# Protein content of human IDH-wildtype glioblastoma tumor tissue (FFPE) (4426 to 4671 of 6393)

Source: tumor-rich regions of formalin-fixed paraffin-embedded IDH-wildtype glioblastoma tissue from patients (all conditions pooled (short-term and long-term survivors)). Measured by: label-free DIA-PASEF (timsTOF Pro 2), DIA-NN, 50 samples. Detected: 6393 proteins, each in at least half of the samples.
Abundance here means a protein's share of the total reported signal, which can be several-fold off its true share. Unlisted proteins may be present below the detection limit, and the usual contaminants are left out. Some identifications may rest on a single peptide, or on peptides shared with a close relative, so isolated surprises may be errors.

| Rank | Gene name | Protein id | Description | Share (ppm) |
| --- | --- | --- | --- | --- |
| 4426 | DHX57 | Q6P158 | Putative ATP-dependent RNA helicase DHX57 | 23 |
| 4427 | TRRAP | Q9Y4A5 | Transformation/transcription domain-associated protein | 23 |
| 4428 | EEPD1 | Q7L9B9 | Endonuclease/exonuclease/phosphatase family domain-containing protein 1 | 23 |
| 4429 | SERPINA10 | Q9UK55 | Protein Z-dependent protease inhibitor | 23 |
| 4430 | TRABD2B | A6NFA1 | Metalloprotease TIKI2 | 23 |
| 4431 | FCHO2 | Q0JRZ9 | F-BAR domain only protein 2 | 23 |
| 4432 | GOPC | Q9HD26 | Golgi-associated PDZ and coiled-coil motif-containing protein | 23 |
| 4433 | LPHN2 | LPHN2 |  | 23 |
| 4434 | SMN1 | Q16637 | Survival motor neuron protein | 23 |
| 4435 | C2orf88 | Q9BSF0 | Small membrane A-kinase anchor protein | 23 |
| 4436 | SLC7A1 | P30825 | High affinity cationic amino acid transporter 1 | 23 |
| 4437 | POLR2D | O15514 | DNA-directed RNA polymerase II subunit RPB4 | 23 |
| 4438 | CENPB | P07199 | Major centromere autoantigen B | 23 |
| 4439 | ZNRF2 | Q8NHG8 | E3 ubiquitin-protein ligase ZNRF2 | 23 |
| 4440 | 2022-03-05 | 2022-03-05 |  | 23 |
| 4441 | NAAA | Q02083 | N-acylethanolamine-hydrolyzing acid amidase | 23 |
| 4442 | TMEM30A | Q9NV96 | Cell cycle control protein 50A | 23 |
| 4443 | MFAP1 | P55081 | Microfibrillar-associated protein 1 | 23 |
| 4444 | PHKA2 | P46019 | Phosphorylase b kinase regulatory subunit alpha, liver isoform | 23 |
| 4445 | NFIA | Q12857 | Nuclear factor 1 A-type | 23 |
| 4446 | MTMR6 | Q9Y217 | Phosphatidylinositol-3,5-bisphosphate 3-phosphatase MTMR6 | 23 |
| 4447 | ADA | P00813 | Adenosine deaminase | 23 |
| 4448 | ABCG2 | Q9UNQ0 | Broad substrate specificity ATP-binding cassette transporter ABCG2 | 23 |
| 4449 | ATRX | P46100 | Transcriptional regulator ATRX | 23 |
| 4450 | BTN3A3 | O00478 | Butyrophilin subfamily 3 member A3 | 23 |
| 4451 | MRPL21 | Q7Z2W9 | Large ribosomal subunit protein bL21m | 23 |
| 4452 | CSNK1E | P49674 | Casein kinase I isoform epsilon | 23 |
| 4453 | FER | P16591 | Tyrosine-protein kinase Fer | 23 |
| 4454 | RAB3C | Q96E17 | Ras-related protein Rab-3C | 23 |
| 4455 | ZC3H14 | Q6PJT7 | Zinc finger CCCH domain-containing protein 14 | 23 |
| 4456 | AFAP1L2 | Q8N4X5 | Actin filament-associated protein 1-like 2 | 23 |
| 4457 | CHAMP1 | Q96JM3 | Chromosome alignment-maintaining phosphoprotein 1 | 23 |
| 4458 | RBM22 | Q9NW64 | Pre-mRNA-splicing factor RBM22 | 23 |
| 4459 | LAMTOR4 | Q0VGL1 | Ragulator complex protein LAMTOR4 | 23 |
| 4460 | PLXNA3 | P51805 | Plexin-A3 | 23 |
| 4461 | F10 | P00742 | Coagulation factor X | 23 |
| 4462 | KIAA0513 | O60268 | Uncharacterized protein KIAA0513 | 23 |
| 4463 | TAF7 | Q15545 | Transcription initiation factor TFIID subunit 7 | 23 |
| 4464 | ANKRD13D | Q6ZTN6 | Ankyrin repeat domain-containing protein 13D | 23 |
| 4465 | RAB34 | RAB34 |  | 23 |
| 4466 | TRMT11 | Q7Z4G4 | tRNA (guanine(10)-N(2))-methyltransferase TRMT11 | 23 |
| 4467 | SLC38A7 | Q9NVC3 | Sodium-coupled neutral amino acid transporter 7 | 23 |
| 4468 | WDR41 | Q9HAD4 | WD repeat-containing protein 41 | 23 |
| 4469 | SRSF4 | Q08170 | Serine/arginine-rich splicing factor 4 | 23 |
| 4470 | RAP1GAP | P47736 | Rap1 GTPase-activating protein 1 | 23 |
| 4471 | SDF2L1 | Q9HCN8 | Stromal cell-derived factor 2-like protein 1 | 23 |
| 4472 | UBP1 | Q9NZI7 | Upstream-binding protein 1 | 22 |
| 4473 | PITPNC1 | Q9UKF7 | Cytoplasmic phosphatidylinositol transfer protein 1 | 22 |
| 4474 | NR2C2AP | Q86WQ0 | Nuclear receptor 2C2-associated protein | 22 |
| 4475 | AGAP1 | Q9UPQ3 | Arf-GAP with GTPase, ANK repeat and PH domain-containing protein 1 | 22 |
| 4476 | C2CD5 | Q86YS7 | C2 domain-containing protein 5 | 22 |
| 4477 | UNC93B1 | Q9H1C4 | Protein unc-93 homolog B1 | 22 |
| 4478 | ICOSLG | O75144 | ICOS ligand | 22 |
| 4479 | POLR2I | P36954 | DNA-directed RNA polymerase II subunit RPB9 | 22 |
| 4480 | PLXND1 | Q9Y4D7 | Plexin-D1 | 22 |
| 4481 | SIPA1L1 | O43166 | Signal-induced proliferation-associated 1-like protein 1 | 22 |
| 4482 | NDUFB7 | P17568 | NADH dehydrogenase [ubiquinone] 1 beta subcomplex subunit 7 | 22 |
| 4483 | SDF4 | Q9BRK5 | 45 kDa calcium-binding protein | 22 |
| 4484 | DNAJC9 | Q8WXX5 | DnaJ homolog subfamily C member 9 | 22 |
| 4485 | FAM8A1 | Q9UBU6 | Protein FAM8A1 | 22 |
| 4486 | LGALS8 | O00214 | Galectin-8 | 22 |
| 4487 | NAA50 | Q9GZZ1 | N-alpha-acetyltransferase 50 | 22 |
| 4488 | PGAM2 | P15259 | Phosphoglycerate mutase 2 | 22 |
| 4489 | PSD3 | Q9NYI0 | PH and SEC7 domain-containing protein 3 | 22 |
| 4490 | CDKAL1 | Q5VV42 | Threonylcarbamoyladenosine tRNA methylthiotransferase | 22 |
| 4491 | ZC2HC1A | Q96GY0 | Zinc finger C2HC domain-containing protein 1A | 22 |
| 4492 | RPP25L | Q8N5L8 | Ribonuclease P protein subunit p25-like protein | 22 |
| 4493 | LRRFIP1 | Q32MZ4 | Leucine-rich repeat flightless-interacting protein 1 | 22 |
| 4494 | NDE1 | Q9NXR1 | Nuclear distribution protein nudE homolog 1 | 22 |
| 4495 | CLPTM1 | O96005 | Putative lipid scramblase CLPTM1 | 22 |
| 4496 | CPN2 | P22792 | Carboxypeptidase N subunit 2 | 22 |
| 4497 | TPMT | P51580 | Thiopurine S-methyltransferase | 22 |
| 4498 | BIRC6 | Q9NR09 | Dual E2 ubiquitin-conjugating enzyme/E3 ubiquitin-protein ligase BIRC6 | 22 |
| 4499 | IMPDH1 | P20839 | Inosine-5'-monophosphate dehydrogenase 1 | 22 |
| 4500 | ABCB10 | Q9NRK6 | ATP-binding cassette sub-family B member 10, mitochondrial | 22 |
| 4501 | ATE1 | O95260 | Arginyl-tRNA--protein transferase 1 | 22 |
| 4502 | ADAP1 | O75689 | Arf-GAP with dual PH domain-containing protein 1 | 22 |
| 4503 | TSEN34 | Q9BSV6 | tRNA-splicing endonuclease subunit Sen34 | 22 |
| 4504 | OGFRL1 | Q5TC84 | Opioid growth factor receptor-like protein 1 | 22 |
| 4505 | ATPAF2 | Q8N5M1 | ATP synthase mitochondrial F1 complex assembly factor 2 | 22 |
| 4506 | TRAF2 | Q12933 | TNF receptor-associated factor 2 | 22 |
| 4507 | BCAP29 | Q9UHQ4 | B-cell receptor-associated protein 29 | 22 |
| 4508 | SMARCD2 | Q92925 | SWI/SNF-related matrix-associated actin-dependent regulator of chromatin subfamily D member 2 | 22 |
| 4509 | MLYCD | O95822 | Malonyl-CoA decarboxylase, mitochondrial | 22 |
| 4510 | CHUK | O15111 | Inhibitor of nuclear factor kappa-B kinase subunit alpha | 22 |
| 4511 | NFKBIB | Q15653 | NF-kappa-B inhibitor beta | 22 |
| 4512 | TMEM231 | Q9H6L2 | Transmembrane protein 231 | 22 |
| 4513 | PLSCR4 | Q9NRQ2 | Phospholipid scramblase 4 | 22 |
| 4514 | SYAP1 | Q96A49 | Synapse-associated protein 1 | 22 |
| 4515 | HSF1 | Q00613 | Heat shock factor protein 1 | 22 |
| 4516 | SMARCA2 | P51531 | SWI/SNF-related matrix-associated actin-dependent regulator of chromatin subfamily A member 2 | 22 |
| 4517 | RPRD1A | Q96P16 | Regulation of nuclear pre-mRNA domain-containing protein 1A | 22 |
| 4518 | RASA1 | P20936 | Ras GTPase-activating protein 1 | 22 |
| 4519 | OSBPL2 | Q9H1P3 | Oxysterol-binding protein-related protein 2 | 22 |
| 4520 | TRIM22 | Q8IYM9 | E3 ubiquitin-protein ligase TRIM22 | 22 |
| 4521 | SSU72 | Q9NP77 | RNA polymerase II subunit A C-terminal domain phosphatase SSU72 | 22 |
| 4522 | NDUFAF2 | Q8N183 | NADH dehydrogenase [ubiquinone] 1 alpha subcomplex assembly factor 2 | 22 |
| 4523 | TSC2 | P49815 | Tuberin | 22 |
| 4524 | SLC12A5 | Q9H2X9 | Solute carrier family 12 member 5 | 22 |
| 4525 | FHL2 | Q14192 | Four and a half LIM domains protein 2 | 22 |
| 4526 | B2M | P61769 | Beta-2-microglobulin | 22 |
| 4527 | TP53I11 | O14683 | Tumor protein p53-inducible protein 11 | 22 |
| 4528 | UROS | UROS |  | 22 |
| 4529 | PRKG1 | Q13976 | cGMP-dependent protein kinase 1 | 22 |
| 4530 | GAN | Q9H2C0 | Gigaxonin | 22 |
| 4531 | MAP2K7 | O14733 | Dual specificity mitogen-activated protein kinase kinase 7 | 22 |
| 4532 | DENND4C | Q5VZ89 | DENN domain-containing protein 4C | 22 |
| 4533 | PRKCI | P41743 | Protein kinase C iota type | 22 |
| 4534 | NXN | Q6DKJ4 | Nucleoredoxin | 22 |
| 4535 | CUX1 | CUX1 |  | 22 |
| 4536 | HSPB11 | HSPB11 |  | 22 |
| 4537 | AK5 | Q9Y6K8 | Adenylate kinase isoenzyme 5 | 22 |
| 4538 | CLDND1 | Q9NY35 | Claudin domain-containing protein 1 | 22 |
| 4539 | JAG1 | P78504 | Protein jagged-1 | 22 |
| 4540 | KLHL22 | Q53GT1 | Kelch-like protein 22 | 22 |
| 4541 | CENPV | Q7Z7K6 | Centromere protein V | 22 |
| 4542 | AKT3 | Q9Y243 | RAC-gamma serine/threonine-protein kinase | 22 |
| 4543 | CCM2 | Q9BSQ5 | Cerebral cavernous malformations 2 protein | 22 |
| 4544 | TSC22D1 | Q15714 | TSC22 domain family protein 1 | 22 |
| 4545 | WDR47 | O94967 | WD repeat-containing protein 47 | 22 |
| 4546 | SDC1 | P18827 | Syndecan-1 | 22 |
| 4547 | SPATS2L | Q9NUQ6 | SPATS2-like protein | 22 |
| 4548 | FNBP1 | Q96RU3 | Formin-binding protein 1 | 22 |
| 4549 | DPP4 | P27487 | Dipeptidyl peptidase 4 | 22 |
| 4550 | TMED5 | Q9Y3A6 | Transmembrane emp24 domain-containing protein 5 | 22 |
| 4551 | LZTS1 | Q9Y250 | Leucine zipper putative tumor suppressor 1 | 22 |
| 4552 | STX18 | Q9P2W9 | Syntaxin-18 | 22 |
| 4553 | PLD2 | O14939 | Phospholipase D2 | 22 |
| 4554 | GFPT2 | O94808 | Glutamine--fructose-6-phosphate aminotransferase [isomerizing] 2 | 22 |
| 4555 | SPTLC2 | O15270 | Serine palmitoyltransferase 2 | 22 |
| 4556 | MRPS31 | Q92665 | Small ribosomal subunit protein mS31 | 22 |
| 4557 | KCMF1 | Q9P0J7 | E3 ubiquitin-protein ligase KCMF1 | 22 |
| 4558 | COG2 | Q14746 | Conserved oligomeric Golgi complex subunit 2 | 22 |
| 4559 | ZNHIT2 | Q9UHR6 | Zinc finger HIT domain-containing protein 2 | 22 |
| 4560 | METAP1 | P53582 | Methionine aminopeptidase 1 | 22 |
| 4561 | TENM4 | Q6N022 | Teneurin-4 | 22 |
| 4562 | PPM1L | Q5SGD2 | Protein phosphatase 1L | 22 |
| 4563 | SNF8 | Q96H20 | Vacuolar-sorting protein SNF8 | 21 |
| 4564 | CTSL1 | CTSL1 |  | 21 |
| 4565 | ZFP36L1 | Q07352 | mRNA decay activator protein ZFP36L1 | 21 |
| 4566 | PYCR2 | Q96C36 | Pyrroline-5-carboxylate reductase 2 | 21 |
| 4567 | HLA-DQA1 | P01909 | HLA class II histocompatibility antigen, DQ alpha 1 chain | 21 |
| 4568 | GUCY1B3 | GUCY1B3 |  | 21 |
| 4569 | SYT7 | O43581 | Synaptotagmin-7 | 21 |
| 4570 | COL5A1 | P20908 | Collagen alpha-1(V) chain | 21 |
| 4571 | PHF3 | Q92576 | PHD finger protein 3 | 21 |
| 4572 | KRI1 | Q8N9T8 | Protein KRI1 homolog | 21 |
| 4573 | CCBL1 | CCBL1 |  | 21 |
| 4574 | PNMA2 | Q9UL42 | Paraneoplastic antigen Ma2 | 21 |
| 4575 | ARHGEF18 | Q6ZSZ5 | Rho guanine nucleotide exchange factor 18 | 21 |
| 4576 | GOLGA5 | Q8TBA6 | Golgin subfamily A member 5 | 21 |
| 4577 | TBC1D5 | Q92609 | TBC1 domain family member 5 | 21 |
| 4578 | SRPX | P78539 | Sushi repeat-containing protein SRPX | 21 |
| 4579 | DMAP1 | Q9NPF5 | DNA methyltransferase 1-associated protein 1 | 21 |
| 4580 | LPHN3 | LPHN3 |  | 21 |
| 4581 | DYNLL2 | Q96FJ2 | Dynein light chain 2, cytoplasmic | 21 |
| 4582 | PPP3CC | P48454 | Serine/threonine-protein phosphatase 2B catalytic subunit gamma isoform | 21 |
| 4583 | GNE | Q9Y223 | Bifunctional UDP-N-acetylglucosamine 2-epimerase/N-acetylmannosamine kinase | 21 |
| 4584 | LSM5 | Q9Y4Y9 | U6 snRNA-associated Sm-like protein LSm5 | 21 |
| 4585 | BRD4 | O60885 | Bromodomain-containing protein 4 | 21 |
| 4586 | AP5B1 | Q2VPB7 | AP-5 complex subunit beta-1 | 21 |
| 4587 | LSM14B | Q9BX40 | Protein LSM14 homolog B | 21 |
| 4588 | SAMD4B | Q5PRF9 | Protein Smaug homolog 2 | 21 |
| 4589 | MAP3K4 | Q9Y6R4 | Mitogen-activated protein kinase kinase kinase 4 | 21 |
| 4590 | UBE3B | Q7Z3V4 | Ubiquitin-protein ligase E3B | 21 |
| 4591 | PPP2R2B | Q00005 | Serine/threonine-protein phosphatase 2A 55 kDa regulatory subunit B beta isoform | 21 |
| 4592 | IRAK1 | P51617 | Interleukin-1 receptor-associated kinase 1 | 21 |
| 4593 | SNRNP27 | Q8WVK2 | U4/U6.U5 small nuclear ribonucleoprotein 27 kDa protein | 21 |
| 4594 | COL8A1 | P27658 | Collagen alpha-1(VIII) chain | 21 |
| 4595 | SLITRK3 | O94933 | SLIT and NTRK-like protein 3 | 21 |
| 4596 | LSP1 | P33241 | Lymphocyte-specific protein 1 | 21 |
| 4597 | OLFM4 | Q6UX06 | Olfactomedin-4 | 21 |
| 4598 | SLC25A19 | Q9HC21 | Mitochondrial thiamine pyrophosphate carrier | 21 |
| 4599 | FBXO7 | Q9Y3I1 | F-box only protein 7 | 21 |
| 4600 | SYDE1 | Q6ZW31 | Rho GTPase-activating protein SYDE1 | 21 |
| 4601 | CHST14 | Q8NCH0 | Carbohydrate sulfotransferase 14 | 21 |
| 4602 | GNPAT | O15228 | Dihydroxyacetone phosphate acyltransferase | 21 |
| 4603 | RPAP3 | Q9H6T3 | RNA polymerase II-associated protein 3 | 21 |
| 4604 | IFT122 | Q9HBG6 | Intraflagellar transport protein 122 homolog | 21 |
| 4605 | SYNGAP1 | Q96PV0 | Ras/Rap GTPase-activating protein SynGAP | 21 |
| 4606 | ANKHD1 | Q8IWZ3 | Ankyrin repeat and KH domain-containing protein 1 | 21 |
| 4607 | SPG21 | Q9NZD8 | Maspardin | 21 |
| 4608 | TMEM179B | Q7Z7N9 | Transmembrane protein 179B | 21 |
| 4609 | SRGAP1 | Q7Z6B7 | SLIT-ROBO Rho GTPase-activating protein 1 | 21 |
| 4610 | ANGPTL4 | Q9BY76 | Angiopoietin-related protein 4 | 21 |
| 4611 | IGSF21 | Q96ID5 | Immunoglobulin superfamily member 21 | 21 |
| 4612 | PDK2 | Q15119 | [Pyruvate dehydrogenase (acetyl-transferring)] kinase isozyme 2, mitochondrial | 21 |
| 4613 | C2orf47 | C2orf47 |  | 21 |
| 4614 | TRAFD1 | O14545 | TRAF-type zinc finger domain-containing protein 1 | 21 |
| 4615 | NEK7 | Q8TDX7 | Serine/threonine-protein kinase Nek7 | 21 |
| 4616 | FMNL3 | Q8IVF7 | Formin-like protein 3 | 21 |
| 4617 | DAB2 | P98082 | Disabled homolog 2 | 21 |
| 4618 | PLXNA4 | Q9HCM2 | Plexin-A4 | 21 |
| 4619 | AACS | Q86V21 | Acetoacetyl-CoA synthetase | 21 |
| 4620 | PAFAH2 | Q99487 | Platelet-activating factor acetylhydrolase 2, cytoplasmic | 21 |
| 4621 | ARHGEF4 | Q9NR80 | Rho guanine nucleotide exchange factor 4 | 21 |
| 4622 | EEF1E1 | O43324 | Eukaryotic translation elongation factor 1 epsilon-1 | 21 |
| 4623 | AP5M1 | Q9H0R1 | AP-5 complex subunit mu-1 | 21 |
| 4624 | NMD3 | Q96D46 | 60S ribosomal export protein NMD3 | 21 |
| 4625 | PIGU | Q9H490 | GPI-anchor transamidase component PIGU | 21 |
| 4626 | TJAP1 | Q5JTD0 | Tight junction-associated protein 1 | 21 |
| 4627 | MYCBP2 | O75592 | E3 ubiquitin-protein ligase MYCBP2 | 21 |
| 4628 | PANK2 | Q9BZ23 | Pantothenate kinase 2, mitochondrial | 21 |
| 4629 | NEDD1 | Q8NHV4 | Protein NEDD1 | 21 |
| 4630 | C1RL | Q9NZP8 | Complement C1r subcomponent-like protein | 21 |
| 4631 | CCDC58 | CCDC58 |  | 21 |
| 4632 | JAK1 | P23458 | Tyrosine-protein kinase JAK1 | 21 |
| 4633 | GPR37L1 | O60883 | G-protein coupled receptor 37-like 1 | 21 |
| 4634 | MOB2 | Q70IA6 | MOB kinase activator 2 | 21 |
| 4635 | CALCOCO1 | Q9P1Z2 | Calcium-binding and coiled-coil domain-containing protein 1 | 21 |
| 4636 | LAS1L | Q9Y4W2 | Ribosomal biogenesis protein LAS1L | 21 |
| 4637 | MAN2A2 | P49641 | Alpha-mannosidase 2x | 21 |
| 4638 | CUL7 | Q14999 | Cullin-7 | 21 |
| 4639 | PLEKHA5 | Q9HAU0 | Pleckstrin homology domain-containing family A member 5 | 21 |
| 4640 | MRPS21 | P82921 | Small ribosomal subunit protein bS21m | 21 |
| 4641 | TMEM48 | TMEM48 |  | 21 |
| 4642 | MAST4 | O15021 | Microtubule-associated serine/threonine-protein kinase 4 | 21 |
| 4643 | PDE2A | O00408 | cGMP-dependent 3',5'-cyclic phosphodiesterase | 21 |
| 4644 | EDC3 | Q96F86 | Enhancer of mRNA-decapping protein 3 | 21 |
| 4645 | TCP11L1 | Q9NUJ3 | T-complex protein 11-like protein 1 | 21 |
| 4646 | NAA35 | Q5VZE5 | N-alpha-acetyltransferase 35, NatC auxiliary subunit | 21 |
| 4647 | GRIK3 | Q13003 | Glutamate receptor ionotropic, kainate 3 | 20 |
| 4648 | ULK3 | Q6PHR2 | Serine/threonine-protein kinase ULK3 | 20 |
| 4649 | DDX41 | Q9UJV9 | Probable ATP-dependent RNA helicase DDX41 | 20 |
| 4650 | FAM107A | O95990 | Actin-associated protein FAM107A | 20 |
| 4651 | SASH3 | O75995 | SAM and SH3 domain-containing protein 3 | 20 |
| 4652 | FEZ1 | Q99689 | Fasciculation and elongation protein zeta-1 | 20 |
| 4653 | OSBPL5 | Q9H0X9 | Oxysterol-binding protein-related protein 5 | 20 |
| 4654 | RTN4IP1 | Q8WWV3 | NAD(P)H oxidoreductase RTN4IP1, mitochondrial | 20 |
| 4655 | MOB4 | Q9Y3A3 | MOB-like protein phocein | 20 |
| 4656 | KBTBD2 | Q8IY47 | Kelch repeat and BTB domain-containing protein 2 | 20 |
| 4657 | P2RY12 | Q9H244 | P2Y purinoceptor 12 | 20 |
| 4658 | HECTD4 | Q9Y4D8 | Probable E3 ubiquitin-protein ligase HECTD4 | 20 |
| 4659 | RPRD2 | Q5VT52 | Regulation of nuclear pre-mRNA domain-containing protein 2 | 20 |
| 4660 | AGPAT4 | Q9NRZ5 | 1-acyl-sn-glycerol-3-phosphate acyltransferase delta | 20 |
| 4661 | PARVB | Q9HBI1 | Beta-parvin | 20 |
| 4662 | PADI4 | Q9UM07 | Protein-arginine deiminase type-4 | 20 |
| 4663 | DOK3 | Q7L591 | Docking protein 3 | 20 |
| 4664 | RRAS2 | P62070 | Ras-related protein R-Ras2 | 20 |
| 4665 | DDX52 | Q9Y2R4 | Probable ATP-dependent RNA helicase DDX52 | 20 |
| 4666 | SLC4A1AP | Q9BWU0 | Kanadaptin | 20 |
| 4667 | UTP20 | O75691 | Small subunit processome component 20 homolog | 20 |
| 4668 | GALNS | P34059 | N-acetylgalactosamine-6-sulfatase | 20 |
| 4669 | P4HTM | Q9NXG6 | Transmembrane prolyl 4-hydroxylase | 20 |
| 4670 | INTS5 | Q6P9B9 | Integrator complex subunit 5 | 20 |
| 4671 | ARHGAP26 | Q9UNA1 | Rho GTPase-activating protein 26 | 20 |